# Organic acids, fatty acids and bile acids in serum of first-lactation Simmental dairy cows on day 7, control feed

Serum was drawn before the morning feeding from first-lactation Simmental cows in the first week of the trial's moderate-grain phase. These cows received no feed additive. A targeted negative-mode LC-MS/MS kit quantified carboxylic acids, free fatty acids, bile acids and microbial co-metabolites such as p-cresol sulfate and indoxyl sulfate.

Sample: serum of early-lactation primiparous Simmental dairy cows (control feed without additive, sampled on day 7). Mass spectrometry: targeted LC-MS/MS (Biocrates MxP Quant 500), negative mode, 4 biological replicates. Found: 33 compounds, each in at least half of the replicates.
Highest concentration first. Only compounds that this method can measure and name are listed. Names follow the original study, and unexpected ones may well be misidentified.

Name	Found in
Lactic acid	4/4
FA 18:0	4/4
FA 16:0	4/4
FA 14:0	4/4
FA 18:2	4/4
FA 12:0	4/4
Hippuric acid	4/4
FA 18:1	4/4
p-Cresol sulfate	4/4
Cholic acid	4/4
Glycocholic acid	4/4
Taurocholic acid	4/4
Succinic acid	4/4
Aconitic acid	4/4
Indoxyl sulfate	4/4
Taurodeoxycholic acid	4/4
Glycodeoxycholic acid	4/4
DHEA sulfate	4/4
Arachidonic acid	4/4
EPA	4/4
FA 20:3	4/4
Hydroxyglutaric acid	4/4
FA 20:1	4/4
Glycochenodeoxycholic acid	4/4
Taurochenodeoxycholic acid	4/4
FA 20:2	4/4
DCA 12:0	4/4
DHA	4/4
Chenodeoxycholic acid	4/4
Glycolithocholic acid	4/4
Taurolithocholic acid	4/4
Abscisic acid	4/4
Glycolithocholic acid sulfate	2/4

Lactate, stearate and palmitate head the list. Hippuric acid and p-cresol sulfate are both gut-microbial co-metabolites, and both are well represented. Cholic acid and its conjugates are the main bile acids, while chenodeoxycholic acid is far less abundant.